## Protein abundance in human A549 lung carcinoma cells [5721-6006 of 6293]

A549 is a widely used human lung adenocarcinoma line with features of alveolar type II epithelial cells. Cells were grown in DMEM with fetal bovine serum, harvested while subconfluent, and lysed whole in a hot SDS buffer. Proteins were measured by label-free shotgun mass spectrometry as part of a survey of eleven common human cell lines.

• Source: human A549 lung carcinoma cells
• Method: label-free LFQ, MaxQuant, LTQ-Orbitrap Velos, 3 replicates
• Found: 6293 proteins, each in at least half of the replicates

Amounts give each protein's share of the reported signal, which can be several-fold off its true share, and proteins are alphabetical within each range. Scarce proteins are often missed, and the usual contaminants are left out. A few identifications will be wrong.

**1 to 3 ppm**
• ABCG2, Broad substrate specificity ATP-binding cassette transporter ABCG2 [Q9UNQ0]
• ABHD5, 1-acylglycerol-3-phosphate O-acyltransferase ABHD5 [Q8WTS1]
• ACAD8, Isobutyryl-CoA dehydrogenase, mitochondrial [Q9UKU7]
• ACADS, Short-chain specific acyl-CoA dehydrogenase, mitochondrial [P16219]
• ADAM15, Disintegrin and metalloproteinase domain-containing protein 15 [Q13444]
• ADCK1, AarF domain-containing protein kinase 1 [Q86TW2]
• ADCY6, Adenylate cyclase type 6 [O43306]
• AGT, Angiotensinogen [P01019]
• AKAP11, A-kinase anchor protein 11 [Q9UKA4]
• ALKBH1, Nucleic acid dioxygenase ALKBH1 [Q13686]
• ALKBH3, Alpha-ketoglutarate-dependent dioxygenase alkB homolog 3 [Q96Q83]
• AMD1, S-adenosylmethionine decarboxylase proenzyme [P17707]
• AMMECR1, Nuclear protein AMMECR1 [Q9Y4X0]
• AP1M2, AP-1 complex subunit mu-2 [Q9Y6Q5]
• AP5M1, AP-5 complex subunit mu-1 [Q9H0R1]
• APBB1, Amyloid beta precursor protein binding family B member 1 [O00213]
• APOBEC3F, DNA dC->dU-editing enzyme APOBEC-3F [Q8IUX4]
• APTX, Aprataxin [Q7Z2E3]
• ARMC9, LisH domain-containing protein ARMC9 [Q7Z3E5]
• ATN1, Atrophin-1 [P54259]
• ATP5F1E/ATP5F1EP2, ATP synthase F(1) complex subunit epsilon, mitochondrial [P56381]
• ATRN, Attractin [O75882]
• B4DWA9, cDNA FLJ57214, highly similar to TBC1 domain family member 22A
• B4GAT1, Beta-1,4-glucuronyltransferase 1 [O43505]
• BAK1, Bcl-2 homologous antagonist/killer [Q16611]
• BARGIN, Bargin [Q6ZT62]
• BCAT1, Branched-chain-amino-acid aminotransferase, cytosolic [P54687]
• BMI1, Polycomb complex protein BMI-1 [P35226]
• BOLA1, BolA-like protein 1 [Q9Y3E2]
• BRD1, Bromodomain-containing protein 1 [O95696]
• BRD9, Bromodomain-containing protein 9 [Q9H8M2]
• BRMS1L, Breast cancer metastasis-suppressor 1-like protein [Q5PSV4]
• BRPF3, Bromodomain and PHD finger-containing protein 3 [Q9ULD4]
• BUD13, BUD13 homolog [Q9BRD0]
• C2orf49, Ashwin [Q9BVC5]
• CAMKK2, Calcium/calmodulin-dependent protein kinase kinase 2 [Q96RR4]
• CCDC117, Coiled-coil domain-containing protein 117 [Q8IWD4]
• CCDC134, Coiled-coil domain-containing protein 134 [Q9H6E4]
• CCDC138, Coiled-coil domain-containing protein 138 [Q96M89]
• CCDC9B, Coiled-coil domain-containing protein 9B [Q6ZUT6]
• CCNB2, G2/mitotic-specific cyclin-B2 [O95067]
• CD74, HLA class II histocompatibility antigen gamma chain [P04233]
• CDCA5, Sororin [Q96FF9]
• CDK17, Cyclin-dependent kinase 17 [Q00537]
• CDYL, Chromodomain Y-like protein [Q9Y232]
• CELF2, CUGBP Elav-like family member 2 [O95319]
• CELSR2, Cadherin EGF LAG seven-pass G-type receptor 2 [Q9HCU4]
• CENPQ, Centromere protein Q [Q7L2Z9]
• CHCHD5, Coiled-coil-helix-coiled-coil-helix domain-containing protein 5 [Q9BSY4]
• CHRAC1, Chromatin accessibility complex protein 1 [Q9NRG0]
• CHST11, Carbohydrate sulfotransferase 11 [Q9NPF2]
• CHST12, Carbohydrate sulfotransferase 12 [Q9NRB3]
• CKAP2, Cytoskeleton-associated protein 2 [Q8WWK9]
• CNN1, Calponin-1 [P51911]
• COQ8A, Atypical kinase COQ8A, mitochondrial [Q8NI60]
• COX17, Cytochrome c oxidase copper chaperone [Q14061]
• CPTP, Ceramide-1-phosphate transfer protein [Q5TA50]
• CRABP1, Cellular retinoic acid-binding protein 1 [P29762]
• CRELD1, Protein disulfide isomerase CRELD1 [Q96HD1]
• CRTC2, CREB-regulated transcription coactivator 2 [Q53ET0]
• CTBS, Di-N-acetylchitobiase [Q01459]
• CTDNEP1, CTD nuclear envelope phosphatase 1 [O95476]
• CTDSPL2, CTD small phosphatase-like protein 2 [Q05D32]
• CUEDC1, CUE domain-containing protein 1 [Q9NWM3]
• CYLD, Ubiquitin carboxyl-terminal hydrolase CYLD [Q9NQC7]
• DENND11, DENN domain-containing protein 11 [A4D1U4]
• DENND3, DENN domain-containing protein 3 [A2RUS2]
• DENND4B, DENN domain-containing protein 4B [O75064]
• DHRS1, Dehydrogenase/reductase SDR family member 1 [Q96LJ7]
• DHRS11, Dehydrogenase/reductase SDR family member 11 [Q6UWP2]
• DLG3, Disks large homolog 3 [Q92796]
• DNAJA4, DnaJ homolog subfamily A member 4 [Q8WW22]
• DNAJB2, DnaJ homolog subfamily B member 2 [P25686]
• DNAJB5, DnaJ homolog subfamily B member 5 [O75953]
• DNAJC12, DnaJ homolog subfamily C member 12 [Q9UKB3]
• DPH2, 2-(3-amino-3-carboxypropyl)histidine synthase subunit 2 [Q9BQC3]
• EEF1AKMT2, EEF1A lysine methyltransferase 2 [Q5JPI9]
• EIF2AK1, Eukaryotic translation initiation factor 2-alpha kinase 1 [Q9BQI3]
• ELOVL1, Very long chain fatty acid elongase 1 [Q9BW60]
• ELP6, Elongator complex protein 6 [Q0PNE2]
• FARP2, FERM, ARHGEF and pleckstrin domain-containing protein 2 [O94887]
• FCSK, L-fucose kinase [Q8N0W3]
• FERMT3, Fermitin family homolog 3 [Q86UX7]
• FGD4, FYVE, RhoGEF and PH domain-containing protein 4 [Q96M96]
• FGFR1OP2, FGFR1 oncogene partner 2 [Q9NVK5]
• FGFR4, Fibroblast growth factor receptor 4 [P22455]
• FHIT, Bis(5'-adenosyl)-triphosphatase [P49789]
• FIRRM, FIGNL1-interacting regulator of recombination and mitosis [Q9NSG2]
• FKBP7, Peptidyl-prolyl cis-trans isomerase FKBP7 [Q9Y680]
• FKTN, Ribitol-5-phosphate transferase FKTN [O75072]
• FLYWCH2, FLYWCH family member 2 [Q96CP2]
• FNTB, Protein farnesyltransferase subunit beta [P49356]
• FOXP1, Forkhead box protein P1 [Q9H334]
• FOXRED2, FAD-dependent oxidoreductase domain-containing protein 2 [Q8IWF2]
• FSD1, Fibronectin type III and SPRY domain-containing protein 1 [Q9BTV5]
• GALNT6, Polypeptide N-acetylgalactosaminyltransferase 6 [Q8NCL4]
• GDE1, Glycerophosphodiester phosphodiesterase 1 [Q9NZC3]
• GGA1, ADP-ribosylation factor-binding protein GGA1 [Q9UJY5]
• GID4, Glucose-induced degradation protein 4 homolog [Q8IVV7]
• GMIP, GEM-interacting protein [Q9P107]
• GNG5, Guanine nucleotide-binding protein G(I)/G(S)/G(O) subunit gamma-5 [P63218]
• GNPTAB, N-acetylglucosamine-1-phosphotransferase subunits alpha/beta [Q3T906]
• GPBP1, Vasculin [Q86WP2]
• GPC6, Glypican-6 [Q9Y625]
• GPX2, Glutathione peroxidase 2 [P18283]
• GRAMD4, GRAM domain-containing protein 4 [Q6IC98]
• GRK5, G protein-coupled receptor kinase 5 [P34947]
• HACD1, Very-long-chain (3R)-3-hydroxyacyl-CoA dehydratase 1 [B0YJ81]
• HAUS5, HAUS augmin-like complex subunit 5 [O94927]
• HELZ2, 3'-5' exoribonuclease HELZ2 [Q9BYK8]
• HERC5, E3 ISG15--protein ligase HERC5 [Q9UII4]
• HMGN5, High mobility group nucleosome-binding domain-containing protein 5 [P82970]
• HSCB, Iron-sulfur cluster co-chaperone protein HscB [Q8IWL3]
• HSD17B8, (3R)-3-hydroxyacyl-CoA dehydrogenase [Q92506]
• HSPB8, Heat shock protein beta-8 [Q9UJY1]
• IFT57, Intraflagellar transport protein 57 homolog [Q9NWB7]
• ING1, Inhibitor of growth protein 1 [Q9UK53]
• INPP5B, Type II inositol 1,4,5-trisphosphate 5-phosphatase [P32019]
• INSR, Insulin receptor [P06213]
• IP6K1, Inositol hexakisphosphate kinase 1 [Q92551]
• IRF5, Interferon regulatory factor 5 [Q13568]
• ITGA11, Integrin alpha-11 [Q9UKX5]
• JUND, Transcription factor JunD [P17535]
• KAT5, Histone acetyltransferase KAT5 [Q92993]
• KBTBD6, Kelch repeat and BTB domain-containing protein 6 [Q86V97]
• KCTD18, BTB/POZ domain-containing protein KCTD18 [Q6PI47]
• KDM4A, Lysine-specific demethylase 4A [O75164]
• KHK, Ketohexokinase [P50053]
• KLHDC3, Kelch domain-containing protein 3 [Q9BQ90]
• KLHL13, Kelch-like protein 13 [Q9P2N7]
• KLHL22, Kelch-like protein 22 [Q53GT1]
• KLHL7, Kelch-like protein 7 [Q8IXQ5]
• KYAT1, Kynurenine--oxoglutarate transaminase 1 [Q16773]
• LARP6, La-related protein 6 [Q9BRS8]
• LCMT2, tRNA wybutosine-synthesizing protein 4 [O60294]
• LEF1, Lymphoid enhancer-binding factor 1 [Q9UJU2]
• LETMD1, LETM1 domain-containing protein 1 [Q6P1Q0]
• LIN28B, Protein lin-28 homolog B [Q6ZN17]
• LONRF2, LON peptidase N-terminal domain and RING finger protein 2 [Q1L5Z9]
• LRATD2, Protein LRATD2 [Q96KN1]
• LRCH1, Leucine-rich repeat and calponin homology domain-containing protein 1 [Q9Y2L9]
• MAN2B2, Epididymis-specific alpha-mannosidase [Q9Y2E5]
• MANEAL, Glycoprotein endo-alpha-1,2-mannosidase-like protein [Q5VSG8]
• MAPKAP1, Target of rapamycin complex 2 subunit MAPKAP1 [Q9BPZ7]
• MARF1, Meiosis regulator and mRNA stability factor 1 [Q9Y4F3]
• MAZ, Myc-associated zinc finger protein [P56270]
• MB21D2, Nucleotidyltransferase MB21D2 [Q8IYB1]
• MBD1, Methyl-CpG-binding domain protein 1 [Q9UIS9]
• MCUR1, Mitochondrial calcium uniporter regulator 1 [Q96AQ8]
• MEAF6, Chromatin modification-related protein MEAF6 [Q9HAF1]
• MED18, Mediator of RNA polymerase II transcription subunit 18 [Q9BUE0]
• MED6, Mediator of RNA polymerase II transcription subunit 6 [O75586]
• MED8, Mediator of RNA polymerase II transcription subunit 8 [Q96G25]
• MFGE8, Lactadherin [Q08431]
• MINDY3, Ubiquitin carboxyl-terminal hydrolase MINDY-3 [Q9H8M7]
• MIS18BP1, Mis18-binding protein 1 [Q6P0N0]
• MON1B, Vacuolar fusion protein MON1 homolog B [Q7L1V2]
• MT-ND5, NADH-ubiquinone oxidoreductase chain 5 [P03915]
• MTFMT, Methionyl-tRNA formyltransferase, mitochondrial [Q96DP5]
• MTMR9, Myotubularin-related protein 9 [Q96QG7]
• MTRF1L, Peptide chain release factor 1-like, mitochondrial [Q9UGC7]
• MXRA7, Matrix-remodeling-associated protein 7 [P84157]
• N4BP1, NEDD4-binding protein 1 [O75113]
• NCAM1, Neural cell adhesion molecule 1 [P13591]
• NDUFAF5, Arginine-hydroxylase NDUFAF5, mitochondrial [Q5TEU4]
• NEK4, Serine/threonine-protein kinase Nek4 [P51957]
• NEU1, Sialidase-1 [Q99519]
• NFATC3, Nuclear factor of activated T-cells, cytoplasmic 3 [Q12968]
• NFIA, Nuclear factor 1 A-type [Q12857]
• NHSL3, NHS-like protein 3 [Q9P206]
• NME6, Nucleoside diphosphate kinase 6 [O75414]
• NOM1, Nucleolar MIF4G domain-containing protein 1 [Q5C9Z4]
• OARD1, ADP-ribose glycohydrolase OARD1 [Q9Y530]
• ORMDL3, ORM1-like protein 3 [Q8N138]
• OSTM1, Osteopetrosis-associated transmembrane protein 1 [Q86WC4]
• P2RX4, P2X purinoceptor 4 [Q99571]
• PARS2, Probable proline--tRNA ligase, mitochondrial [Q7L3T8]
• PCGF5, Polycomb group RING finger protein 5 [Q86SE9]
• PDCL, Phosducin-like protein [Q13371]
• PDE4DIP, Myomegalin [Q5VU43]
• PDK1, [Pyruvate dehydrogenase (acetyl-transferring)] kinase isozyme 1, mitochondrial [Q15118]
• PEX12, Peroxisome assembly protein 12 [O00623]
• PEX16, Peroxisomal membrane protein PEX16 [Q9Y5Y5]
• PHF1, PHD finger protein 1 [O43189]
• PHLDB1, Pleckstrin homology-like domain family B member 1 [Q86UU1]
• PHRF1, PHD and RING finger domain-containing protein 1 [Q9P1Y6]
• PISD, Phosphatidylserine decarboxylase proenzyme, mitochondrial [Q9UG56]
• PKMYT1, Membrane-associated tyrosine- and threonine-specific cdc2-inhibitory kinase [Q99640]
• PLAU, Urokinase-type plasminogen activator [P00749]
• PLCD1, 1-phosphatidylinositol 4,5-bisphosphate phosphodiesterase delta-1 [P51178]
• PLD2, Phospholipase D2 [O14939]
• PNMA2, Paraneoplastic antigen Ma2 [Q9UL42]
• PNPLA8, Calcium-independent phospholipase A2-gamma [Q9NP80]
• POLG2, DNA polymerase subunit gamma-2 [Q9UHN1]
• POLI, DNA polymerase iota [Q9UNA4]
• POMGNT1, Protein O-linked-mannose beta-1,2-N-acetylglucosaminyltransferase 1 [Q8WZA1]
• POMT2, Protein O-mannosyl-transferase 2 [Q9UKY4]
• PRKAB2, 5'-AMP-activated protein kinase subunit beta-2 [O43741]
• PRKCH, Protein kinase C eta type [P24723]
• PSMC3IP, Homologous-pairing protein 2 homolog [Q9P2W1]
• PTOV1, Prostate tumor-overexpressed gene 1 protein [Q86YD1]
• PTPRG, Receptor-type tyrosine-protein phosphatase gamma [P23470]
• PTRH1, Peptidyl-tRNA hydrolase [Q86Y79]
• PUS7L, Pseudouridylate synthase PUS7L [Q9H0K6]
• PXDN, Peroxidasin homolog [Q92626]
• R3HDM4, R3H domain-containing protein 4 [Q96D70]
• RAB11FIP5, Rab11 family-interacting protein 5 [Q9BXF6]
• RANBP10, Ran-binding protein 10 [Q6VN20]
• RBM20, RNA-binding protein 20 [Q5T481]
• RBM33, RNA-binding protein 33 [Q96EV2]
• RBMXL1, RNA binding motif protein, X-linked-like-1 [Q96E39]
• RBPJ, Recombining binding protein suppressor of hairless [Q06330]
• RIPK2, Receptor-interacting serine/threonine-protein kinase 2 [O43353]
• RNASET2, Ribonuclease T2 [O00584]
• RNF13, E3 ubiquitin-protein ligase RNF13 [O43567]
• RNF169, E3 ubiquitin-protein ligase RNF169 [Q8NCN4]
• RP11-49N14.8-004, S100 calcium binding protein A2 [Q5RHS7]
• RP5-1042K10.7-008, Trinucleotide repeat containing 6B [B7ZB91]
• RPS4Y1, Small ribosomal subunit protein eS4, Y isoform 1 [P22090]
• RSBN1, Lysine-specific demethylase 9 [Q5VWQ0]
• RTKN, Rhotekin [Q9BST9]
• SARG, Specifically androgen-regulated gene protein [Q9BW04]
• SARM1, NAD(+) hydrolase SARM1 [Q6SZW1]
• SBF2, Myotubularin-related protein 13 [Q86WG5]
• SCO2, Protein SCO2 homolog, mitochondrial [O43819]
• SCRN2, Secernin-2 [Q96FV2]
• SELENON, Selenoprotein N [Q9NZV5]
• SERINC1, Serine incorporator 1 [Q9NRX5]
• SGPP1, Sphingosine-1-phosphate phosphatase 1 [Q9BX95]
• SKA2, Spindle and kinetochore-associated protein 2 [Q8WVK7]
• SKAP1, Src kinase-associated phosphoprotein 1 [Q86WV1]
• SLC26A6, Solute carrier family 26 member 6 [Q9BXS9]
• SLC43A1, Large neutral amino acids transporter small subunit 3 [O75387]
• SLC4A11, Solute carrier family 4 member 11 [Q8NBS3]
• SLC9A1, Sodium/hydrogen exchanger 1 [P19634]
• SMCR8, Guanine nucleotide exchange protein SMCR8 [Q8TEV9]
• SNX29, Sorting nexin-29 [Q8TEQ0]
• SORL1, Sortilin-related receptor [Q92673]
• SPIRE1, Protein spire homolog 1 [Q08AE8]
• ST3GAL1, CMP-N-acetylneuraminate-beta-galactosamide-alpha-2,3-sialyltransferase 1 [Q11201]
• STK25, Serine/threonine-protein kinase 25 [O00506]
• TAB3, TGF-beta-activated kinase 1 and MAP3K7-binding protein 3 [Q8N5C8]
• TAF1A, TATA box-binding protein-associated factor RNA polymerase I subunit A [Q15573]
• TAF5, Transcription initiation factor TFIID subunit 5 [Q15542]
• TBC1D2B, TBC1 domain family member 2B [Q9UPU7]
• TBPL1, TATA box-binding protein-like 1 [P62380]
• TCF3, Transcription factor E2-alpha [P15923]
• TDP1, Tyrosyl-DNA phosphodiesterase 1 [Q9NUW8]
• TERF1, Telomeric repeat-binding factor 1 [P54274]
• TFAP2A, Transcription factor AP-2-alpha [P05549]
• THBS1, Thrombospondin-1 [P07996]
• TIMP1, Metalloproteinase inhibitor 1 [P01033]
• TIPIN, TIMELESS-interacting protein [Q9BVW5]
• TLE1, Transducin-like enhancer protein 1 [Q04724]
• TMBIM1, Protein lifeguard 3 [Q969X1]
• TMEM126B, Complex I assembly factor TMEM126B, mitochondrial [Q8IUX1]
• TMEM135, Transmembrane protein 135 [Q86UB9]
• TMEM259, Membralin [Q4ZIN3]
• TMEM263, Transmembrane protein 263 [Q8WUH6]
• TMEM63B, Mechanosensitive cation channel TMEM63B [Q5T3F8]
• TMT1A, Thiol S-methyltransferase TMT1A [Q9H8H3]
• TRAF4, TNF receptor-associated factor 4 [Q9BUZ4]
• TRAF7, E3 ubiquitin-protein ligase TRAF7 [Q6Q0C0]
• TRAPPC6B, Trafficking protein particle complex subunit 6B [Q86SZ2]
• TRIM3, Tripartite motif-containing protein 3 [O75382]
• TRIM38, E3 ubiquitin-protein ligase TRIM38 [O00635]
• TRMT12, tRNA wybutosine-synthesizing protein 2 homolog [Q53H54]
• TSSC4, U5 small nuclear ribonucleoprotein TSSC4 [Q9Y5U2]
• TTC7B, Tetratricopeptide repeat protein 7B [Q86TV6]
• TXNL4B, Thioredoxin-like protein 4B [Q9NX01]
• UBE2E1, Ubiquitin-conjugating enzyme E2 E1 [P51965]
• VPS13D, Intermembrane lipid transfer protein VPS13D [Q5THJ4]
• WDR73, Integrator complex assembly factor WDR73 [Q6P4I2]
• WDSUB1, WD repeat, SAM and U-box domain-containing protein 1 [Q8N9V3]
• WIPF2, WAS/WASL-interacting protein family member 2 [Q8TF74]
• WLS, Protein wntless homolog [Q5T9L3]
• WWC3, Protein WWC3 [Q9ULE0]
• YIPF4, Protein YIPF4 [Q9BSR8]
• ZBTB40, Zinc finger and BTB domain-containing protein 40 [Q9NUA8]
• ZDHHC6, Palmitoyltransferase ZDHHC6 [Q9H6R6]
• ZEB1, Zinc finger E-box-binding homeobox 1 [P37275]
• ZFHX3, Zinc finger homeobox protein 3 [Q15911]
• ZFYVE1, Zinc finger FYVE domain-containing protein 1 [Q9HBF4]
• ZHX2, Zinc fingers and homeoboxes protein 2 [Q9Y6X8]
• ZNF121, Zinc finger protein 121 [P58317]
• ZNF845, Zinc finger protein 845 [Q96IR2]